PC P-16:0_20:5

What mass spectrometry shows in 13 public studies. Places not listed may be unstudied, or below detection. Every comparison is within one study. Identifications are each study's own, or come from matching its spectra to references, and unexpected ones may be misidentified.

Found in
  blood plasma (Mus musculus)	4 studies
  right ventricle (Ovis aries)	2 studies
  subcutaneous adipose tissue (Homo sapiens)	1 study
  visceral adipose tissue (Homo sapiens)	1 study
  blood plasma (Homo sapiens)	1 study
  HT-1080 cells (Homo sapiens)	1 study
  heart (Mus musculus)	1 study
  heart ventricle (Mus musculus)	1 study

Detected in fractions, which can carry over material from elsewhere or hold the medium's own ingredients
  skeletal muscle, mitochondria (Homo sapiens)	1 study
  skeletal muscle, mitochondria (Mus musculus)	1 study
  kidney cortex, mitochondria (Rattus norvegicus)	1 study

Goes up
  pansteatitis vs healthy, in males, in adipose tissue of wild-caught male Mozambique tilapia from Loskop Dam: 6.6x (n=9)
  alkylglycerol diet vs standard chow, in non-transgenic mice, in ventricles of 26-week-old female mice: 1.7x (n=11)
  alkylglycerol diet vs standard chow, in dilated cardiomyopathy, in ventricles of 26-week-old male mice: 1.8x (n=8)
  obese vs lean, subcutaneous depot, in subcutaneous white adipose tissue pools from humans: 2x (n=3)

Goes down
  high-fat diet for 10 weeks vs chow diet, both in adult mice, in blood plasma of male C57BL/6 mice: 13x (n=10)

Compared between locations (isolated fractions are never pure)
  visceral vs subcutaneous adipose tissue, obese, in Homo sapiens: 2x lower (n=6)